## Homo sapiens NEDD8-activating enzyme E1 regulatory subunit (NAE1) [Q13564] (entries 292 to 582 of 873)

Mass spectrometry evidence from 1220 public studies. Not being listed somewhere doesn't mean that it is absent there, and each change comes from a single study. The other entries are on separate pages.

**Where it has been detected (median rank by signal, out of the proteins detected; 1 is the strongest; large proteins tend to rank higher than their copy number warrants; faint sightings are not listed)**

- peripheral blood AML blasts | #1600 of 5500 (1 study)
- cortical plate | #1100 of 2600 (1 study)
- blood platelets | #1200 of 3200 (3 studies, 860 to 1800)
- CD8+ T cell clones | #1100 of 2800 (1 study)
- HFFF-TERT fibroblasts | #1800 of 6900 (2 studies, 1700 to 1800)
- lung tumor | #1500 of 4700 (5 studies, 990 to 3800)
- SU-DIPGXIII cells | #1100 of 2600 (1 study)
- P12-ICHIKAWA cells | #1200 of 3300 (1 study)
- SW48 cells | #1300 of 3400 (1 study)
- PC-3 cells | #1600 of 5800 (10 studies, middle half 1200 to 1900)
- JHOC-5 cells | #1800 of 6900 (2 studies, 1600 to 1900)
- SCC13 cells | #1400 of 4400 (1 study)
- NCI-H1568 cells | #1800 of 7200 (1 study)
- intervertebral disc | #810 of 1400 (1 study)
- HFFF-TERT fibroblasts (Homo sapiens with Vaccinia virus) | #1800 of 6900 (2 studies)
- KG-1a cells | #1700 of 6000 (1 study)
- iPSC-derived retinal pigment epithelium | #1900 of 7600 (1 study)
- HepAD38 cells | #1400 of 4400 (1 study)
- A549 cells (Homo sapiens with Human adenovirus C serotype 5) | #1600 of 5600 (1 study)
- BT-549 cells | #1700 of 5900 (4 studies, 1100 to 2200)
- THP-1 cells (Homo sapiens with Semliki Forest virus) | #1500 of 4900 (1 study)
- Huh1 cells | #1700 of 5900 (2 studies, 1500 to 1800)
- cultured adipocytes | #1700 of 6000 (1 study)
- naive pluripotent stem cells | #1400 of 4300 (1 study)
- UMRC-2 cells | #1100 of 2400 (1 study)
- ARPE-19 cells | #1800 of 6600 (2 studies, 1500 to 2100)
- CCRF-CEM cells | #1300 of 3600 (1 study)
- lymphoblastoid cells | #1300 of 3600 (2 studies, 1200 to 1400)
- Ewing sarcoma xenograft tumors (Homo sapiens with Mus musculus) | #1700 of 5600 (1 study)
- bone marrow mesenchymal progenitor cells | #1300 of 3500 (1 study)
- Caki-1 cells | #1200 of 2800 (2 studies, 1100 to 1200)
- BLM cells | #2000 of 7700 (1 study)
- UPMD2 cells | #1200 of 3200 (1 study)
- cerebellum | #1400 of 3700 (5 studies, 900 to 1900)
- tonsil | #1300 of 3600 (2 studies, 1200 to 1500)
- iPSC-derived cardiomyocytes | #1500 of 4600 (8 studies, middle half 1200 to 2400)
- Kasumi-1 cells | #1400 of 4200 (3 studies, 820 to 1900)
- neuroblastoma cells | #1200 of 2700 (2 studies, 1000 to 1300)
- tumor pericytes | #1700 of 5600 (1 study)
- Calu-3 cells (Homo sapiens with Severe acute respiratory syndrome coronavirus 2) | #1900 of 7400 (4 studies, 1400 to 2500)
- MKN cells | #1100 of 2200 (1 study)
- intestinal organoid monolayers (Homo sapiens with microbial community) | #1800 of 6300 (1 study)
- RC-K8 cells | #2000 of 7800 (1 study)
- Expi293F cells | #1300 of 3400 (1 study)
- Huh7 cells | #1900 of 7200 (9 studies, middle half 1800 to 1900)
- Hs68 cells | #760 of 1200 (1 study)
- PANC-1 and stellate cell co-culture | #1100 of 2200 (1 study)
- MRC-5 cells | #1500 of 4700 (2 studies, 1500 to 1600)
- coronary artery endothelial cells | #1400 of 3900 (4 studies, 1200 to 1900)
- iPSC-derived neuronal cells | #2000 of 7600 (1 study)
- intestinal epithelial cell monolayers | #1700 of 5500 (1 study)
- prostate cancer cells | #2100 of 8400 (2 studies, 1200 to 2900)
- conventional CD4+ T cells | #1200 of 3000 (1 study)
- PEER cells | #1300 of 3400 (1 study)
- MRC-5 cells (Homo sapiens with Simian adenovirus Y25 with Severe acute respiratory syndrome coronavirus 2) | #1700 of 5900 (1 study)
- A549 cells (Homo sapiens with Influenza A virus) | #1900 of 7100 (4 studies, 920 to 2800)
- urinary bladder | #1500 of 4600 (1 study)
- 92-1 cells | #1200 of 2900 (1 study)
- ALL-SIL cells | #1300 of 3300 (1 study)
- U2OS cells | #1600 of 5200 (18 studies, middle half 1200 to 2000)
- osteosarcoma cells | #1900 of 7100 (1 study)
- HT-29 cells | #2000 of 7500 (5 studies, 1400 to 3500)
- pericytes | #1800 of 6500 (1 study)
- hepatic progenitor cells | #1300 of 3400 (1 study)
- AMO-1 cells | #1400 of 3900 (2 studies, 1100 to 1800)
- SiHa cells (Homo sapiens with Human papillomavirus type 16) | #1400 of 3900 (1 study)
- naive B cells | #1300 of 3300 (2 studies, 960 to 1700)
- reticulocytes | #780 of 1200 (1 study)
- SeAx cells | #1400 of 3500 (1 study)
- MEG-01 cells | #2000 of 7300 (2 studies, 1800 to 2100)
- HCC1937 cells | #1500 of 4100 (1 study)
- HSB-2 cells | #1300 of 3300 (1 study)
- skeletal muscle myotubes | #1300 of 3400 (2 studies, 1300 to 1400)
- hippocampal graft (Homo sapiens with Mus musculus) | #2000 of 7600 (1 study)
- right atrium | #1700 of 5200 (2 studies, 1500 to 1800)
- endometrium | #1500 of 4000 (1 study)
- brainstem organoids | #1300 of 3000 (1 study)
- perirhinal cortex | #1600 of 4900 (1 study)
- KURAMOCHI cells | #1700 of 5100 (1 study)
- ventricular zone | #1200 of 2600 (1 study)
- LN-229 cells | #1200 of 2900 (1 study)
- hepatocyte-like cells | #1300 of 3300 (1 study)
- bronchial epithelial cells | #1400 of 3700 (3 studies, 790 to 1600)
- HEL cells | #1700 of 5500 (1 study)
- Hs 578T cells | #1800 of 5600 (2 studies, 860 to 2600)
- cardiac microtissue | #1300 of 3300 (1 study)
- Ramos cells | #1700 of 5500 (4 studies, 990 to 2200)
- KARPAS-45 cells | #1400 of 3400 (1 study)
- DLD-1 cells | #1500 of 4200 (8 studies, middle half 1400 to 1700)
- Huh7 xenograft tumor (Homo sapiens with Mus musculus) | #1600 of 4400 (1 study)
- temporal cortex | #1600 of 4800 (2 studies)
- ES-2 cells | #1600 of 4800 (1 study)
- regulatory T cells | #1300 of 3100 (1 study)
- OCI-Ly1 cells | #2100 of 7900 (1 study)
- MCF7 and T47D cells | #2000 of 7400 (1 study)
- A549 cells | #1900 of 6400 (25 studies, middle half 1600 to 2100)
- LPS141 cells | #1900 of 6600 (1 study)
- HaCaT cells | #1600 of 4900 (6 studies, 1200 to 2500)
- HFFF-TERT fibroblasts (Homo sapiens with human cytomegalovirus) | #1800 of 5800 (1 study)
- SD-1 cells | #1800 of 5700 (1 study)
- lung adenocarcinoma cells | #2000 of 7100 (2 studies, 1200 to 2700)
- giant cell tumor of bone cells | #2000 of 7000 (1 study)
- HPB-ALL cells | #1300 of 3200 (1 study)
- ML-2 cells | #1800 of 5800 (1 study)
- bone marrow stromal stem cells | #1400 of 3700 (1 study)
- iPSC-derived podocytes | #1400 of 3400 (1 study)
- GSC456 glioblastoma stem cells | #2000 of 7000 (1 study)
- 293T cells | #1700 of 5400 (2 studies, 1100 to 2300)
- SK-HEP-1 cells | #1400 of 3600 (1 study)
- SET-2 cells | #1800 of 5900 (1 study)
- CD34+ bone marrow cells | #1500 of 4100 (1 study)
- prostate tumor xenograft | #920 of 1500 (1 study)
- Capan-2 cells | #1700 of 4900 (1 study)
- TT cells | #2200 of 8100 (1 study)
- EBC-1 cells | #1700 of 5000 (2 studies, 1400 to 1900)
- gastric cancer cell lines | #2100 of 7500 (1 study)
- pluripotent stem cell-derived neurons | #1500 of 4100 (1 study)
- MUTZ-3 cells | #1600 of 4200 (1 study)
- NUGC cells | #1100 of 2200 (1 study)
- skeletal muscle | #1300 of 3000 (9 studies, middle half 1100 to 1700)
- KM12L4a cells | #1800 of 5600 (1 study)
- patient-derived glioblastoma cells | #1500 of 4100 (1 study)
- skin-derived mast cells | #1500 of 4100 (1 study)
- imBMEP-A cells | #1400 of 3500 (1 study)
- heart left ventricle | #1300 of 3100 (5 studies, 1200 to 1900)
- K562 cells | #1900 of 5900 (23 studies, middle half 1600 to 2000)
- MOLT-16 cells | #1400 of 3400 (1 study)
- HEL92.1.7 cells | #1900 of 5800 (1 study)
- frontal lobe | #1300 of 3000 (1 study)
- microglia | #2100 of 7200 (1 study)
- UPMM3 cells | #1400 of 3200 (1 study)
- iPSC-derived astrocytes | #2000 of 6800 (4 studies, 1100 to 2700)
- entorhinal cortex | #1700 of 4800 (1 study)
- bone marrow | #1500 of 3800 (2 studies, 1200 to 1800)
- aortic valve | #1500 of 3800 (1 study)
- anus | #1200 of 2600 (1 study)
- prefrontal cortex | #1800 of 5100 (2 studies, 1000 to 2500)
- THP-1 cells | #1700 of 4600 (18 studies, middle half 1400 to 1800)
- hepatic stellate cells | #2000 of 6400 (1 study)
- synovial membrane | #2100 of 7000 (1 study)
- colorectal cancer organoids | #1900 of 6200 (3 studies, 1700 to 2600)
- olfactory mucosa | #1400 of 3300 (1 study)
- anterior lens capsule | #1800 of 5500 (1 study)
- HepG2 cells | #1900 of 6200 (19 studies, middle half 1700 to 2300)
- skin fibroblasts | #1600 of 4100 (9 studies, middle half 1500 to 1900)
- HD-MB03 cells | #1600 of 4300 (2 studies, 1100 to 2200)
- activated CD4+ T cells | #1500 of 3400 (1 study)
- ovarian tumor | #2100 of 7300 (3 studies, 1400 to 2100)
- MDA-MB-231 cells | #1700 of 4700 (33 studies, middle half 1400 to 2000)
- frontal cortex | #1600 of 3900 (4 studies, 1300 to 1700)
- umbilical cord blood | #1200 of 2200 (1 study)
- paraganglioma | #1500 of 3500 (1 study)
- gingival fibroblasts (Homo sapiens with Human alphaherpesvirus 1) | #1800 of 5200 (1 study)
- induced regulatory T cells | #1500 of 3500 (1 study)
- H4 neuroglioma cells | #1500 of 3500 (1 study)
- skin tumor | #2000 of 6500 (1 study)
- brain | #1700 of 4700 (5 studies, 1200 to 2000)
- dermis | #1300 of 2500 (2 studies, 1100 to 1400)
- HFF-1 cells | #1700 of 4700 (4 studies, 1700 to 2400)
- SUP-T1 cells | #1300 of 2700 (2 studies, 1200 to 1400)
- bone marrow mesenchymal stromal cells | #1700 of 4800 (2 studies, 1600 to 1800)
- renal proximal tubular epithelial cells | #2200 of 7500 (1 study)
- colon submucosa/wall | #1400 of 3000 (1 study)
- skin mast cells | #1400 of 2900 (1 study)
- colorectal tumor | #1800 of 5100 (4 studies, 1600 to 2500)
- SK-BR-3 cells | #1900 of 5600 (3 studies, 1800 to 3400)
- pheochromocytoma cells | #1500 of 3600 (1 study)
- CHLA-266 cells | #1300 of 2700 (1 study)
- adipose tissue mast cells | #1400 of 3000 (1 study)
- HLE-B3 cells | #1700 of 4600 (1 study)
- renal proximal tubular epithelial cells (Homo sapiens with BK polyomavirus) | #2200 of 7500 (1 study)
- ChiPS4 cells | #1600 of 3900 (1 study)
- skin organoid epidermis | #2100 of 7100 (1 study)
- Purkinje cells | #1500 of 3400 (1 study)
- pericytes (Homo sapiens with Severe acute respiratory syndrome coronavirus 2) | #2000 of 6500 (1 study)
- neural stem cell spheroids | #1300 of 2600 (1 study)
- acute myeloid leukemia cells | #1700 of 4300 (1 study)
- HT-1080 cells | #1800 of 5000 (5 studies, 1600 to 2000)
- dentate gyrus | #1800 of 4900 (1 study)
- H4 cells | #1800 of 5100 (1 study)
- Flp-In T-REx 293 cells | #2300 of 8300 (1 study)
- Caki-2 cells | #1500 of 3300 (1 study)
- skin | #1500 of 3400 (10 studies, middle half 1200 to 1900)
- thoracic aorta | #2100 of 6800 (1 study)
- myoblasts | #1300 of 2700 (2 studies, 1100 to 1600)
- luminal progenitor cells | #2000 of 5800 (1 study)
- Calu-3 cells | #2200 of 7400 (2 studies, 1500 to 2900)
- LGG275 astrocytoma cells | #1900 of 5300 (1 study)
- adrenal gland | #2100 of 6900 (2 studies, 1600 to 2600)
- Caco-2 cells | #1800 of 4900 (6 studies, 900 to 2400)
- BEAS-2B cells | #1900 of 5200 (2 studies, 1600 to 2100)
- Tig120 fibroblasts | #1500 of 3500 (1 study)
- glioblastoma tumor | #1400 of 3100 (1 study)
- hCMEC/D3 cells | #1900 of 5500 (2 studies, 1700 to 2100)
- intervertebral disc (Homo sapiens with Mycobacterium tuberculosis) | #960 of 1400 (1 study)
- KGN cells | #1700 of 4100 (3 studies, 1200 to 1700)
- Ewing sarcoma cells | #2200 of 7300 (1 study)
- HFFF-TERT fibroblasts (Homo sapiens with Human betaherpesvirus 5) | #2200 of 7000 (2 studies, 1400 to 2900)
- iPSC-derived astrocytes (Homo sapiens with JC polyomavirus) | #2300 of 7600 (1 study)
- podocytes | #1300 of 2700 (2 studies, 1100 to 1600)
- pericytes (Homo sapiens with Human immunodeficiency virus 1 with Severe acute respiratory syndrome coronavirus 2) | #2100 of 6500 (1 study)
- left ventricle | #1900 of 5000 (5 studies, 1300 to 2000)
- UT-7 cells | #2000 of 5900 (1 study)
- colon organoids | #1500 of 3300 (3 studies, 1400 to 2600)
- left atrial appendage | #1200 of 2200 (1 study)
- THP-1 macrophages | #1800 of 4900 (7 studies, 1400 to 2300)
- jejunal mucosa | #2100 of 6400 (1 study)
- RPTEC/TERT1 cells | #1500 of 3300 (2 studies, 1100 to 1900)
- infrarenal aorta | #1300 of 2300 (1 study)
- OMM2.5 cells | #1500 of 3400 (1 study)
- cortical neurons | #1200 of 2200 (1 study)
- osteoblasts | #2200 of 7100 (1 study)
- NLF cells | #1600 of 3600 (1 study)
- brown adipocytes | #1500 of 3100 (1 study)
- MD55A3 cells | #2300 of 7700 (1 study)
- epidermis | #1300 of 2400 (2 studies, 1200 to 1400)
- IMR-32 cells | #1500 of 3200 (1 study)
- tumor interstitial fluid | #1300 of 2200 (1 study)
- MO3.13 cells | #1500 of 3200 (1 study)
- H1792 cells | #1400 of 2900 (1 study)
- A431/CCKBR cells | #1600 of 3500 (1 study)
- 293T cells (Homo sapiens with Severe acute respiratory syndrome coronavirus 2) | #2300 of 7600 (1 study)
- SGBS preadipocytes | #1400 of 2600 (1 study)
- A-498 cells | #2000 of 5300 (2 studies, 1500 to 2400)
- pancreatic tumor | #2300 of 7600 (3 studies, 1600 to 2400)
- HFFF2 cells | #2200 of 6700 (1 study)
- cerebral cortex | #2000 of 5500 (4 studies, 1700 to 2600)
- HEK293T cells (Homo sapiens with Severe acute respiratory syndrome coronavirus 2) | #2000 of 5200 (1 study)
- OCI-AML3 cells | #1700 of 4100 (3 studies, 1600 to 1800)
- HPAC cells | #2100 of 6100 (1 study)
- hTERT-BJ-5ta fibroblasts | #1300 of 2300 (1 study)
- WPMY-1 cells | #1500 of 3100 (1 study)
- air-liquid interface bronchial epithelial cultures (Homo sapiens with Rhinovirus C) | #1200 of 1900 (1 study)
- coronary artery smooth muscle cells | #1600 of 3600 (2 studies, 1600 to 1700)
- bone marrow reticulocytes | #1100 of 1700 (1 study)
- bladder cancer cell lines | #1900 of 4900 (1 study)
- astrocytes (Homo sapiens with Human immunodeficiency virus 1 with Severe acute respiratory syndrome coronavirus 2) | #2000 of 5600 (1 study)
- brainstem | #1700 of 4000 (1 study)
- keratinocytes | #1700 of 4100 (6 studies, 1500 to 2100)
- Hep3B2.1-7 cells | #2200 of 6600 (1 study)
- mature monocyte-derived dendritic cells | #1700 of 3800 (1 study)
- SNU-387 cells | #2200 of 6300 (2 studies, 1600 to 2800)
- VL-17A cells | #2100 of 6100 (1 study)
- parietal cortex | #1700 of 3700 (1 study)
- pancreatic neuroendocrine neoplasm | #2300 of 7000 (1 study)
- skeletal muscle fibers | #1300 of 2100 (2 studies, 1100 to 1400)
- limbal epithelial stem cells | #1800 of 4100 (1 study)
- left ventricle myocardium | #1400 of 2700 (2 studies, 940 to 2000)
- astrocytes (Homo sapiens with Severe acute respiratory syndrome coronavirus 2) | #2100 of 5600 (1 study)
- myoblasts (Homo sapiens with Zika virus) | #1600 of 3300 (1 study)
- CaOV3 cells | #2000 of 5000 (1 study)
- HPNE cells | #2000 of 4900 (1 study)
- Panc 10.05 cells | #2100 of 5500 (1 study)
- dermal lymphatic endothelial cells | #1900 of 4600 (1 study)
- AsPC-1 cells | #2000 of 5300 (2 studies, 1400 to 2700)
- HFF-1 cells (Homo sapiens with Monkeypox virus) | #1500 of 3000 (1 study)
- RD cells | #2500 of 7700 (2 studies, 2000 to 3000)
- germinal vesicle oocytes | #2200 of 6000 (1 study)
- spleen | #1600 of 3200 (1 study)
- HFF-1 cells (Homo sapiens with Human betaherpesvirus 5) | #2000 of 5100 (1 study)
- NCI-H292 cells | #1300 of 2000 (1 study)
- bone marrow mesenchymal stem cells | #2100 of 5500 (2 studies, 1900 to 2300)
- H292 cells | #1200 of 1700 (1 study)
- granulosa cells | #1800 of 4000 (4 studies, 1700 to 2300)
- substantia nigra | #2000 of 5000 (2 studies, 1200 to 2800)
- THP-1 cells (Homo sapiens with Mycobacterium marinum) | #1600 of 3100 (1 study)
- mature monocyte-derived dendritic cells (Homo sapiens with human herpesvirus 2) | #1800 of 3800 (1 study)
- transplanted colon organoids | #1900 of 4700 (1 study)
- monocyte-derived mature dendritic cells | #1800 of 3900 (1 study)
- heart | #1700 of 3500 (4 studies, 1200 to 2500)
- RERF-LC-KJ cells | #1600 of 3300 (1 study)
- amnion | #1300 of 2100 (1 study)
- AC16 cells | #2300 of 6500 (2 studies, 1900 to 2700)
- premotor cortex | #1700 of 3700 (1 study)
- placenta | #1400 of 2500 (1 study)
- UPMM2 cells | #1600 of 3000 (1 study)
- metastatic tumor | #1300 of 2100 (1 study)
- NBL-S cells | #1800 of 3900 (1 study)
- MDA-MB-415 cells | #1800 of 4000 (1 study)
- H226 cells | #1600 of 3100 (1 study)
- HFFF2 cells (Homo sapiens with Human betaherpesvirus 5) | #2400 of 6800 (1 study)
- SK-MEL-239 cells | #2000 of 4700 (1 study)
- HMC3 cells | #2600 of 8100 (2 studies, 1900 to 3300)
- A549 cells (Homo sapiens with Simian adenovirus Y25 with Severe acute respiratory syndrome coronavirus 2) | #2300 of 6400 (1 study)
- astrocytes | #1800 of 4000 (3 studies, 1200 to 2000)
- NCI-H23 cells | #2300 of 6100 (2 studies, 1900 to 2600)
- cardiac fibroblasts | #1600 of 3200 (2 studies, 1600 to 1700)
- monocyte-derived mature dendritic cells (Homo sapiens with Human alphaherpesvirus 2) | #1800 of 3900 (1 study)
- low-grade serous ovarian carcinoma cell lines | #2200 of 5500 (1 study)
- triple-negative breast cancer cells | #1400 of 2300 (1 study)
- MCF-7 cells | #2400 of 6600 (17 studies, middle half 1800 to 3000)